Neurospora crassa NCU02734 Citrate lyase beta subunit

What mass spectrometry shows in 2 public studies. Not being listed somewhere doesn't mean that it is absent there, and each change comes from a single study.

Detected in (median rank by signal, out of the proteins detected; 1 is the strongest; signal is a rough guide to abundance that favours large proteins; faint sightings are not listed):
  conidia | rank 1200 of 3600 (1 study)
  cultured cells | rank 1500 of 3600 (1 study)
  mycelium | rank 1800 of 3600 (1 study)